CYP63 – Peptidyl-prolyl cis-trans isomerase CYP63, Arabidopsis thaliana [Q9LY75]

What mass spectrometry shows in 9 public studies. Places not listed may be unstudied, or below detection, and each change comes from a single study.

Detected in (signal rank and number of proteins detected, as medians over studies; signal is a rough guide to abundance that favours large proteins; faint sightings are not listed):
- whole plant: no. 2200 of 10000 (1 study)
- cell suspension culture: no. 3000 of 4800 (1 study)
- seed: no. 5300 of 7800 (1 study)

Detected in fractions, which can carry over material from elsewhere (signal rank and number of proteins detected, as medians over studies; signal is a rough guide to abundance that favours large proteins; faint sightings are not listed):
- inflorescence, nuclei-enriched extract: no. 720 of 3200 (1 study)

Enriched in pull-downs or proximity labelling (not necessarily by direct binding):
- anti-GFP pull-downs from 5-day-old Arabidopsis thaliana seedlings; TML-AP-2μ-linker-GFP pull-down vs Col-0 control pull-down: 3.9-fold (n=3)
- streptavidin pull-downs from 10-day-old Arabidopsis thaliana seedlings; ACINUS-TurboID vs TurboID-YFP control: 62-fold (n=3)
- streptavidin pull-downs from 10-day-old Arabidopsis thaliana seedlings; PININ-TurboID vs TurboID-YFP control: 57-fold (n=3)
- streptavidin pull-downs from 10-day-old Arabidopsis thaliana seedlings; SR45-TurboID vs TurboID-YFP control: 43-fold (n=3)
- anti-GFP pull-downs from total extracts of 10-day-old Arabidopsis thaliana seedlings; ACINUS-VENUS-TurboID pull-down vs YFP-TurboID control pull-down: quantified only in ACINUS bait (n=3)
- anti-GFP pull-downs from nucleus-enriched extracts of 10-day-old Arabidopsis thaliana seedlings; ACINUS-VENUS-TurboID pull-down vs YFP-TurboID control pull-down: quantified only in ACINUS bait (n=3)
- streptavidin pull-downs from biotin-treated Arabidopsis thaliana seedlings expressing TurboID fusions; RSB-TurboID pull-down vs YFP-TurboID control: 79-fold (n=3)

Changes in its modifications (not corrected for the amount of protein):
- S558 phosphorylation (Q9LY75): Arabidopsis thaliana suspension cell cultures; phosphate vs phosphite: 4.7-fold higher (n=3)